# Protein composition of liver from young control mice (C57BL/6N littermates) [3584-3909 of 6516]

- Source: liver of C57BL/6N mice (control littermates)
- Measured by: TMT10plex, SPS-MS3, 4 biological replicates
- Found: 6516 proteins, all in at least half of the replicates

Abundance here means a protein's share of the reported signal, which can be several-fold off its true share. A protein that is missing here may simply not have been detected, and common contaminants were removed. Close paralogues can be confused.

Cwc25 (Pre-mRNA-splicing factor CWC25 homolog): 30 ppm; Cstf2t (Cleavage stimulation factor subunit 2 tau variant): 30 ppm; Krr1 (KRR1 small subunit processome component homolog): 30 ppm; Cdk6 (Cyclin-dependent kinase 6): 30 ppm; Ssu72 (RNA polymerase II subunit A C-terminal domain phosphatase SSU72): 30 ppm; Eln (Elastin): 30 ppm; Ube4b (Ubiquitin conjugation factor E4 B): 30 ppm; C2cd2 (C2 domain-containing protein 2): 30 ppm; Sfxn5 (Sideroflexin-5): 30 ppm; Vps13d (Vacuolar protein sorting 13D): 30 ppm; Nsa2 (Ribosome biogenesis protein NSA2 homolog): 30 ppm; Amfr (E3 ubiquitin-protein ligase AMFR): 30 ppm; Foxo1 (Forkhead box protein O1): 30 ppm; Xab2 (Pre-mRNA-splicing factor SYF1): 30 ppm; Snupn (Snurportin-1): 30 ppm; Micu2 (Calcium uptake protein 2, mitochondrial): 30 ppm; Isg15 (Ubiquitin-like protein ISG15): 30 ppm; Sik3 (Serine/threonine-protein kinase SIK3): 30 ppm; Zfyve21 (Zinc finger FYVE domain-containing protein 21): 30 ppm; Nat8f1/Nat8/Nat8b-ps (N-acetyltransferase 8F1): 30 ppm; Lamtor2 (Ragulator complex protein LAMTOR2): 30 ppm; Vps18 (Vacuolar protein sorting-associated protein 18 homolog): 30 ppm; Ubqln4 (Ubiquilin-4): 30 ppm; Spata13 (Spermatogenesis associated 13): 30 ppm; Gmpr2 (GMP reductase 2): 30 ppm; Lgals3bp (Galectin-3-binding protein): 30 ppm; Pef1 (Peflin): 30 ppm; Dcakd (Dephospho-CoA kinase domain-containing protein): 30 ppm; Rnaseh2c (Ribonuclease H2 subunit C): 30 ppm; Cwc27 (Spliceosome-associated protein CWC27 homolog): 30 ppm.
Dennd1a (DENN domain-containing protein 1A): 30 ppm; Msrb1 (Methionine-R-sulfoxide reductase B1): 29 ppm; Prmt1 (Protein arginine N-methyltransferase 1): 29 ppm; Nectin1 (Nectin-1): 29 ppm; Ddx39a (ATP-dependent RNA helicase DDX39A): 29 ppm; Tubb6 (Tubulin beta-6 chain): 29 ppm; Q9CYS6 (Uncharacterized protein C2orf72 homolog): 29 ppm; Prkaa2 (5'-AMP-activated protein kinase catalytic subunit alpha-2): 29 ppm; Babam2 (BRISC and BRCA1-A complex member 2): 29 ppm; Lyplal1 (Lysophospholipase-like protein 1): 29 ppm; Slc35a4: 29 ppm; Smarcd2 (SWI/SNF-related matrix-associated actin-dependent regulator of chromatin subfamily D member 2): 29 ppm; Unk (RING finger protein unkempt homolog): 29 ppm; Gtf3c4 (General transcription factor 3C polypeptide 4): 29 ppm; Inpp5b (Type II inositol 1,4,5-trisphosphate 5-phosphatase): 29 ppm; Emc4 (ER membrane protein complex subunit 4): 29 ppm; Ldlr (Low-density lipoprotein receptor): 29 ppm; Tppp (Tubulin polymerization-promoting protein): 29 ppm; Rprd1a (Regulation of nuclear pre-mRNA domain-containing protein 1A): 29 ppm; Dpp7 (Dipeptidyl peptidase 2): 29 ppm; Exoc6 (Exocyst complex component 6): 29 ppm; Dip2b (Disco-interacting protein 2 homolog B): 29 ppm; Agpat3 (1-acyl-sn-glycerol-3-phosphate acyltransferase gamma): 29 ppm; St6gal1 (Beta-galactoside alpha-2,6-sialyltransferase 1): 29 ppm; Micall1 (MICAL-like protein 1): 29 ppm; Nvl (Nuclear valosin-containing protein-like): 29 ppm; Dpp9 (Dipeptidyl peptidase 9): 29 ppm; Arhgef10l (Rho guanine nucleotide exchange factor 10-like protein): 29 ppm; Epx (Eosinophil peroxidase): 29 ppm; Tamm41 (Phosphatidate cytidylyltransferase, mitochondrial): 29 ppm.
Crlf3 (Cytokine receptor-like factor 3): 29 ppm; Wbp4 (WW domain-binding protein 4): 29 ppm; Mrpl53 (Large ribosomal subunit protein mL53): 29 ppm; Zc3hc1 (Zinc finger C3HC-type protein 1): 29 ppm; Pde2a (cGMP-dependent 3',5'-cyclic phosphodiesterase): 29 ppm; Xpnpep3 (Xaa-Pro aminopeptidase 3): 29 ppm; Reps2 (RalBP1-associated Eps domain-containing protein 2): 29 ppm; Bacc1 (BPTF-associated chromatin complex component 1): 29 ppm; Ndufaf7 (Protein arginine methyltransferase NDUFAF7, mitochondrial): 29 ppm; Plod3 (Multifunctional procollagen lysine hydroxylase and glycosyltransferase LH3): 29 ppm; Cox20 (Cytochrome c oxidase assembly protein COX20, mitochondrial): 29 ppm; Cbfb (Core-binding factor subunit beta): 29 ppm; Suz12 (Polycomb protein Suz12): 29 ppm; Nek9 (Serine/threonine-protein kinase Nek9): 29 ppm; Ralbp1 (RalA-binding protein 1): 29 ppm; Stag1 (Cohesin subunit SA-1): 29 ppm; Lnpep (Leucyl-cystinyl aminopeptidase): 29 ppm; Mtfp1 (Mitochondrial fission process protein 1): 29 ppm; Mmrn2 (Multimerin-2): 29 ppm; Cwf19l1 (CWF19-like protein 1): 29 ppm; Timm8a1 (Mitochondrial import inner membrane translocase subunit Tim8 A): 29 ppm; Grb14 (Growth factor receptor-bound protein 14): 29 ppm; Chac2 (Putative glutathione-specific gamma-glutamylcyclotransferase 2): 28 ppm; Msr1 (Macrophage scavenger receptor types I and II): 28 ppm; Q6PIU9 (Uncharacterized protein FLJ45252 homolog): 28 ppm; Exosc6 (Exosome complex component MTR3): 28 ppm; Ltbp4 (Latent transforming growth factor beta binding protein 4): 28 ppm; Stard13 (StAR-related lipid transfer protein 13): 28 ppm; Bola3 (BolA-like protein 3): 28 ppm; Isca2 (Iron-sulfur cluster assembly 2 homolog, mitochondrial): 28 ppm.
Zfyve19 (Abscission/NoCut checkpoint regulator): 28 ppm; Sh3bgrl2 (SH3 domain-binding glutamic acid-rich-like protein 2): 28 ppm; Pstpip2 (Proline-serine-threonine phosphatase-interacting protein 2): 28 ppm; Pak1 (Serine/threonine-protein kinase PAK 1): 28 ppm; Psmb10 (Proteasome subunit beta type-10): 28 ppm; Mrps18b (Small ribosomal subunit protein mS40): 28 ppm; Ttc9c (Tetratricopeptide repeat protein 9C): 28 ppm; Prkcb (Protein kinase C beta type): 28 ppm; Tcirg1 (V-type proton ATPase subunit a): 28 ppm; Arf6 (ADP-ribosylation factor 6): 28 ppm; Ubp1 (Upstream-binding protein 1): 28 ppm; Gnl2 (Nucleolar GTP-binding protein 2): 28 ppm; Pkn1 (Serine/threonine-protein kinase N1): 28 ppm; Arhgap29 (Rho GTPase-activating protein 29): 28 ppm; Chd3 (Chromodomain helicase DNA binding protein 3): 28 ppm; Creg1 (Protein CREG1): 28 ppm; Fundc2 (FUN14 domain-containing protein 2): 28 ppm; Gna13 (Guanine nucleotide-binding protein subunit alpha-13): 28 ppm; Gigyf1 (GRB10-interacting GYF protein 1): 28 ppm; Sec23b (Protein transport protein Sec23B): 28 ppm; Inppl1 (Phosphatidylinositol 3,4,5-trisphosphate 5-phosphatase 2): 28 ppm; Wdr44 (WD repeat-containing protein 44): 28 ppm; Mob4 (MOB-like protein phocein): 28 ppm; Nfx1 (Transcriptional repressor NF-X1): 28 ppm; Emd (Emerin): 28 ppm; Filip1l (Filamin A-interacting protein 1-like): 28 ppm; Bysl (Bystin): 28 ppm; Cntn2 (Contactin-2): 28 ppm; Kpna1 (Importin subunit alpha-5): 28 ppm; Gfer (FAD-linked sulfhydryl oxidase ALR): 28 ppm.
Gcfc2 (Intron Large complex component GCFC2): 28 ppm; S100a8 (Protein S100-A8): 28 ppm; Mrpl21 (Large ribosomal subunit protein bL21m): 28 ppm; Kif2a (Kinesin-like protein KIF2A): 28 ppm; Mgmt (Methylated-DNA--protein-cysteine methyltransferase): 28 ppm; Snip1 (Smad nuclear-interacting protein 1): 28 ppm; Itga9 (Integrin alpha-9): 28 ppm; Nup155 (Nuclear pore complex protein Nup155): 28 ppm; Tubg1/Tubg2 (Tubulin gamma-1 chain): 28 ppm; Akr1c12 (Aldo-keto reductase a): 28 ppm; Cdk18 (Cyclin-dependent kinase 18): 28 ppm; Rabgef1 (Rab5 GDP/GTP exchange factor): 28 ppm; Snx4 (Sorting nexin-4): 28 ppm; Tsr1 (Pre-rRNA-processing protein TSR1 homolog): 28 ppm; Oard1 (ADP-ribose glycohydrolase OARD1): 28 ppm; Pja1 (E3 ubiquitin-protein ligase Praja-1): 28 ppm; Rrp15 (RRP15-like protein): 28 ppm; Kng2 (Kininogen 2): 28 ppm; Tha1 (L-threonine aldolase): 28 ppm; Rnaset2b/Rnaset2a (Ribonuclease T2-B): 28 ppm; Lhpp (Phospholysine phosphohistidine inorganic pyrophosphate phosphatase): 28 ppm; Ppp3r1 (Calcineurin subunit B type 1): 28 ppm; S100a16 (Protein S100-A16): 28 ppm; Pdzd8 (PDZ domain-containing protein 8): 28 ppm; Phf5a (PHD finger-like domain-containing protein 5A): 28 ppm; Polr2j (DNA-directed RNA polymerase II subunit RPB11): 27 ppm; Plxnb1 (Plexin-B1): 27 ppm; Jak1 (Tyrosine-protein kinase JAK1): 27 ppm; Rae1 (mRNA export factor): 27 ppm; Wipf1 (WAS/WASL-interacting protein family member 1): 27 ppm.
Ep300 (Histone acetyltransferase p300): 27 ppm; Ddx19b (RNA helicase): 27 ppm; Spty2d1 (Protein SPT2 homolog): 27 ppm; Rpp25l (Ribonuclease P protein subunit p25-like protein): 27 ppm; Nkrf (NF-kappa-B-repressing factor): 27 ppm; Map2 (Microtubule-associated protein 2): 27 ppm; Znf330 (Zinc finger protein 330): 27 ppm; Pals1 (Protein PALS1): 27 ppm; Ppwd1 (Peptidylprolyl isomerase domain and WD repeat-containing protein 1): 27 ppm; Bltp3a (Bridge-like lipid transfer protein family member 3A): 27 ppm; Depdc7 (DEP domain-containing protein 7): 27 ppm; Relch (RAB11-binding protein RELCH): 27 ppm; Atf7 (Cyclic AMP-dependent transcription factor ATF-7): 27 ppm; Bcl10 (B-cell lymphoma/leukemia 10): 27 ppm; Nptn (Neuroplastin): 27 ppm; Exosc9 (Exosome complex component RRP45): 27 ppm; Ergic1 (Endoplasmic reticulum-Golgi intermediate compartment protein 1): 27 ppm; Sdhaf4 (Succinate dehydrogenase assembly factor 4, mitochondrial): 27 ppm; Zmat2 (Zinc finger matrin-type protein 2): 27 ppm; Plvap (Plasmalemma vesicle-associated protein): 27 ppm; Dctn4 (Dynactin subunit 4): 27 ppm; Llgl2 (LLGL scribble cell polarity complex component 2): 27 ppm; Mlkl (Mixed lineage kinase domain-like protein): 27 ppm; Serhl (Serine hydrolase-like protein): 27 ppm; Cep85 (Centrosomal protein of 85 kDa): 27 ppm; Cyp4a10 (Cytochrome P450 4A10): 27 ppm; Ddt (D-dopachrome decarboxylase): 27 ppm; Gpam (Glycerol-3-phosphate acyltransferase 1, mitochondrial): 27 ppm; Vps11 (Vacuolar protein sorting-associated protein 11 homolog): 27 ppm; Tfeb (Transcription factor EB): 27 ppm.
Rpf1 (Ribosome production factor 1): 27 ppm; Plekhg3 (Pleckstrin homology domain-containing family G member 3): 27 ppm; Zbtb7a (Zinc finger and BTB domain-containing protein 7A): 27 ppm; Rab13 (Ras-related protein Rab-13): 27 ppm; Cdc26 (Anaphase-promoting complex subunit CDC26): 27 ppm; F12 (Coagulation factor XII): 27 ppm; Degs1 (Sphingolipid delta(4)-desaturase DES1): 27 ppm; Zhx2 (Zinc fingers and homeoboxes protein 2): 27 ppm; Septin6 (Septin-6): 27 ppm; Alg5 (Dolichyl-phosphate beta-glucosyltransferase): 27 ppm; Atg7 (Ubiquitin-like modifier-activating enzyme ATG7): 27 ppm; Cdk12 (Cyclin-dependent kinase 12): 27 ppm; Arhgef11 (Rho guanine nucleotide exchange factor 11): 27 ppm; Ifitm2 (Interferon-induced transmembrane protein 2): 27 ppm; Ss18 (Protein SSXT): 27 ppm; Mphosph8 (M-phase phosphoprotein 8): 27 ppm; Tmem131 (Transmembrane protein 131): 27 ppm; Grb7 (Growth factor receptor-bound protein 7): 27 ppm; Ryr3 (Ryanodine receptor 3): 27 ppm; Cpeb4 (Cytoplasmic polyadenylation element-binding protein 4): 27 ppm; Nup133 (Nuclear pore complex protein Nup133): 27 ppm; Pgp (Glycerol-3-phosphate phosphatase): 27 ppm; Tomm40 (Mitochondrial import receptor subunit TOM40 homolog): 27 ppm; Sowahb (Ankyrin repeat domain-containing protein SOWAHB): 27 ppm; Rbm47 (RNA-binding protein 47): 26 ppm; Ell (RNA polymerase II elongation factor ELL): 26 ppm; Pum3 (Pumilio homolog 3): 26 ppm; Srek1 (Splicing regulatory glutamine/lysine-rich protein 1): 26 ppm; Gstm5 (Glutathione S-transferase Mu 5): 26 ppm; Rnf123 (E3 ubiquitin-protein ligase RNF123): 26 ppm.
Naalad2 (N-acetylated-alpha-linked acidic dipeptidase 2): 26 ppm; Mrpl34 (Large ribosomal subunit protein bL34m): 26 ppm; Nucb2 (Nucleobindin-2): 26 ppm; Prkca (Protein kinase C alpha type): 26 ppm; Cog2 (Conserved oligomeric Golgi complex subunit 2): 26 ppm; Naa30 (N-alpha-acetyltransferase 30): 26 ppm; Stx4 (Syntaxin-4): 26 ppm; Arhgap25 (Rho GTPase-activating protein 25): 26 ppm; Znf771 (Zinc finger protein 771): 26 ppm; Adgrl2 (Adhesion G protein-coupled receptor L2): 26 ppm; RtcA (RNA 3'-terminal phosphate cyclase): 26 ppm; Capg (Macrophage-capping protein): 26 ppm; Mettl15 (12S rRNA N(4)-cytidine methyltransferase METTL15): 26 ppm; Clptm1 (Putative lipid scramblase CLPTM1): 26 ppm; Rbfa (Putative ribosome-binding factor A, mitochondrial): 26 ppm; Pdk1 ([Pyruvate dehydrogenase (acetyl-transferring)] kinase isozyme 1, mitochondrial): 26 ppm; Cstdc4 (Cystatin domain containing 4): 26 ppm; Vma22 (Vacuolar ATPase assembly protein VMA22): 26 ppm; Plekhf2 (Pleckstrin homology domain-containing family F member 2): 26 ppm; Sh3pxd2a (SH3 and PX domain-containing protein 2A): 26 ppm; Ttc39c (Tetratricopeptide repeat protein 39C): 26 ppm; Trim24 (Transcription intermediary factor 1-alpha): 26 ppm; Akap8l (A-kinase anchor protein 8-like): 26 ppm; Gtpbp10 (GTP-binding protein 10): 26 ppm; Maco1 (Macoilin): 26 ppm; Pcolce (Procollagen C-endopeptidase enhancer 1): 26 ppm; Cpb2 (Carboxypeptidase B2): 26 ppm; Abcg5 (ATP-binding cassette sub-family G member 5): 26 ppm; Seh1l (Nucleoporin SEH1): 26 ppm; Aifm2 (Ferroptosis suppressor protein 1): 26 ppm.
Hectd3 (E3 ubiquitin-protein ligase HECTD3): 26 ppm; Ascc2 (Activating signal cointegrator 1 complex subunit 2): 26 ppm; Fam76b (Protein FAM76B): 26 ppm; Atp7b (Copper-transporting ATPase 2): 26 ppm; Icam1 (Intercellular adhesion molecule 1): 26 ppm; Rb1cc1 (RB1-inducible coiled-coil protein 1): 26 ppm; Sh3kbp1 (SH3 domain-containing kinase-binding protein 1): 26 ppm; Pld4 (5'-3' exonuclease PLD4): 26 ppm; Stt3a (Dolichyl-diphosphooligosaccharide--protein glycosyltransferase subunit STT3A): 26 ppm; Atp6v0a1 (V-type proton ATPase 116 kDa subunit a 1): 26 ppm; Hdgfl3 (Hepatoma-derived growth factor-related protein 3): 26 ppm; Rasal2 (RAS protein activator like 2): 26 ppm; Usp39 (Ubiquitin carboxyl-terminal hydrolase 39): 26 ppm; Pet100 (Protein PET100 homolog, mitochondrial): 26 ppm; Poglut1 (Protein O-glucosyltransferase 1): 26 ppm; QNG1 (Queuosine 5'-phosphate N-glycosylase/hydrolase): 26 ppm; Ndufa3 (NADH dehydrogenase [ubiquinone] 1 alpha subcomplex subunit 3): 26 ppm; Eral1 (GTPase Era, mitochondrial): 26 ppm; Epb41l5 (Band 4.1-like protein 5): 26 ppm; Col4a2 (Collagen alpha-2(IV) chain): 26 ppm; Dnajc21 (DnaJ homolog subfamily C member 21): 26 ppm; Sod3 (Extracellular superoxide dismutase [Cu-Zn]): 26 ppm; Tcf25 (Ribosome quality control complex subunit TCF25): 26 ppm; Pyhin1 (Pyrin and HIN domain-containing protein 1): 26 ppm; Spen (Msx2-interacting protein): 25 ppm; Terf2ip (Telomeric repeat-binding factor 2-interacting protein 1): 25 ppm; Ap1g1 (AP-1 complex subunit gamma-1): 25 ppm; Kat8 (Histone acetyltransferase KAT8): 25 ppm; Paxbp1 (PAX3- and PAX7-binding protein 1): 25 ppm; Otud6b (Deubiquitinase OTUD6B): 25 ppm.
Polrmt (DNA-directed RNA polymerase, mitochondrial): 25 ppm; Znf787 (Zinc finger protein 787): 25 ppm; Txnrd3 (Thioredoxin reductase 3): 25 ppm; Aspg (60 kDa lysophospholipase): 25 ppm; Proser2 (Proline and serine-rich protein 2): 25 ppm; Gsk3b (Glycogen synthase kinase-3 beta): 25 ppm; Pdpk1 (3-phosphoinositide-dependent protein kinase 1): 25 ppm; Sidt2 (SID1 transmembrane family member 2): 25 ppm; Lamtor3 (Ragulator complex protein LAMTOR3): 25 ppm; Vps28 (Vacuolar protein sorting-associated protein 28 homolog): 25 ppm; Nob1 (RNA-binding protein NOB1): 25 ppm; Ankle2 (Ankyrin repeat and LEM domain-containing protein 2): 25 ppm; Prpf18 (Pre-mRNA-splicing factor 18): 25 ppm; Cbl (E3 ubiquitin-protein ligase CBL): 25 ppm; Mrpl23 (Large ribosomal subunit protein uL23m): 25 ppm; Stk38 (Serine/threonine-protein kinase 38): 25 ppm; Stx18 (Syntaxin-18): 25 ppm; Erlec1 (Endoplasmic reticulum lectin 1): 25 ppm; Rrp1b (Ribosomal RNA processing protein 1 homolog B): 25 ppm; Ctdp1 (RNA polymerase II subunit A C-terminal domain phosphatase): 25 ppm; Dctpp1 (dCTP pyrophosphatase 1): 25 ppm; Bud23 (18S rRNA (guanine-N(7))-methyltransferase): 25 ppm; Garem1 (GRB2-associated and regulator of MAPK protein): 25 ppm; Prpsap2 (Phosphoribosyl pyrophosphate synthase-associated protein 2): 25 ppm; Ugt1a6b (UDP-glucuronosyltransferase): 25 ppm; Isoc2a (Isochorismatase domain-containing protein 2A): 25 ppm; Dusp23 (Dual specificity protein phosphatase 23): 25 ppm; Apc (Adenomatous polyposis coli protein): 25 ppm; Hmgn1 (Non-histone chromosomal protein HMG-14): 25 ppm; Rpa3 (Replication protein A 14 kDa subunit): 25 ppm.
Ambp (Protein AMBP): 25 ppm; Pdp2 ([Pyruvate dehydrogenase [acetyl-transferring]]-phosphatase 2, mitochondrial): 25 ppm; Sh3bp5 (SH3 domain-binding protein 5): 25 ppm; Sh2d4a (SH2 domain-containing protein 4A): 25 ppm; Dmtn (Dematin): 25 ppm; Stard7 (StAR-related lipid transfer protein 7, mitochondrial): 25 ppm; Uqcc2 (Ubiquinol-cytochrome c reductase complex assembly factor 2): 25 ppm; Ptbp2 (Polypyrimidine tract-binding protein 2): 25 ppm; Gstm3 (Glutathione S-transferase Mu 3): 25 ppm; Ccm2 (Cerebral cavernous malformations protein 2 homolog): 24 ppm; Pip5k1c (Phosphatidylinositol 4-phosphate 5-kinase type-1 gamma): 24 ppm; Kif13a (Kinesin-like protein KIF13A): 24 ppm; Ahsa2 (Activator of 90 kDa heat shock protein ATPase homolog 2): 24 ppm; Erlin1 (Erlin-1): 24 ppm; Acot4 (Peroxisomal succinyl-coenzyme A thioesterase): 24 ppm; Dhrs13 (Dehydrogenase/reductase SDR family member 13): 24 ppm; Ttc19 (Tetratricopeptide repeat protein 19, mitochondrial): 24 ppm; Carmil1 (F-actin-uncapping protein LRRC16A): 24 ppm; Dixdc1 (Dixin): 24 ppm; Aak1 (AP2-associated protein kinase 1): 24 ppm; Elmo1 (Engulfment and cell motility protein 1): 24 ppm; Pex26 (Peroxisome assembly protein 26): 24 ppm; Ido2 (Indoleamine 2,3-dioxygenase 2): 24 ppm; Gps2 (G protein pathway suppressor 2): 24 ppm; Dnajc15 (DnaJ homolog subfamily C member 15): 24 ppm; Taf9 (Transcription initiation factor TFIID subunit 9): 24 ppm.